## ART4 Ecto-ADP-ribosyltransferase 4, Homo sapiens

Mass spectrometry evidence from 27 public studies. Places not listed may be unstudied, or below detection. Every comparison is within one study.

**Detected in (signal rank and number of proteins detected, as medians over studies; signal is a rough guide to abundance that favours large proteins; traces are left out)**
- infected red blood cells (Plasmodium falciparum with Homo sapiens) | no. 480 of 1900 (1 study)
- blood | no. 720 of 3400 (1 study)
- red blood cells | no. 330 of 550 (1 study)
- Capan-2 cells | no. 670 of 2200 (1 study)
- temporal artery | no. 1000 of 4200 (1 study)
- foreskin fibroblasts | no. 1600 of 9000 (1 study)
- liver spheroids | no. 1400 of 5900 (1 study)
- bile | no. 1000 of 2000 (2 studies, 980 to 1100)
- hTERT RPE-1 cells | no. 1400 of 3800 (1 study)
- occipital artery | no. 1500 of 4200 (1 study)
- SEM cells | no. 2100 of 8100 (1 study)
- aortic valve | no. 2100 of 3800 (1 study)
- carotid atherosclerotic plaque | no. 2400 of 4400 (1 study)
- endothelial colony forming cells | no. 3600 of 8300 (1 study)
- thoracic aorta | no. 3300 of 6800 (1 study)
- liver endothelial cells | no. 4100 of 8400 (1 study)
- aortic endothelial cells | no. 4200 of 8600 (1 study)
- liver | no. 3900 of 7500 (2 studies, 3400 to 4400)
- HUVEC | no. 4200 of 8500 (1 study)
- embryoid bodies | no. 4700 of 9000 (1 study)
- BT-549 cells | no. 4300 of 7500 (1 study)
- blood outgrowth endothelial cells | no. 4800 of 8300 (1 study)
- pancreatic tumor | no. 4600 of 7600 (1 study)
- HepG2 cells | no. 5100 of 8400 (2 studies, 4600 to 5500)
- cardiac endothelial cells | no. 5200 of 8400 (1 study)
- embryonic stem cells | no. 5400 of 9000 (1 study)

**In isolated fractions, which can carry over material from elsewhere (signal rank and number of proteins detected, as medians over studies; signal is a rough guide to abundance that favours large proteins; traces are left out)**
- RL95-2 cells, extracellular vesicles | no. 160 of 1400 (1 study)
- amniotic fluid, extracellular vesicles | no. 840 of 3400 (1 study)

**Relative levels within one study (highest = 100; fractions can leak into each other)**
- foreskin fibroblasts 100, embryoid bodies 23, embryonic stem cells 17
- foreskin fibroblasts 100, embryoid bodies 51, embryonic stem cells 16

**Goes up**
- embryoid bodies differentiated from human H9 embryonic stem cells vs human H9 embryonic stem cells | embryoid body differentiation vs undifferentiated stem cells | 1.4-fold (n=3)
- embryoid bodies differentiated from human HS980 embryonic stem cells vs human HS980 embryonic stem cells | embryoid body differentiation vs undifferentiated stem cells | 3.1-fold (n=3)
- human K562 cells stably transduced with a lentiviral vector | LIN28A overexpression vs empty vector | 1.7-fold (n=3)
- human SEM B-cell acute lymphoblastic leukemia cells carrying an auxin-inducible degron on CTCF | CTCF degradation by IAA (48 h) vs untreated | 1.5-fold (n=3)

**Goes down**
- adrenal gland tissue from children | adrenocortical tumour vs normal adrenal tissue | 1.6-fold (n=32)
- human HepG2 cells | PRMT6 knockout vs none, both in JMJD5 knockout cells | 2.1-fold (n=3)
- human hTERT RPE-1 retinal pigment epithelial cells | ionizing radiation-induced senescence vs proliferating cells | 1.6-fold (n=4)
- human iPSC-derived NGN2-induced glutamatergic neurons | differentiation time point 10 vs time point 1 | 4.3-fold (n=2)

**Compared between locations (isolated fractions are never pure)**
- Homo sapiens | foreskin fibroblasts vs H9 embryonic stem cells | 5.9-fold higher (n=3)
- Homo sapiens | foreskin fibroblasts vs HS980 embryonic stem cells | 6.2-fold higher (n=3)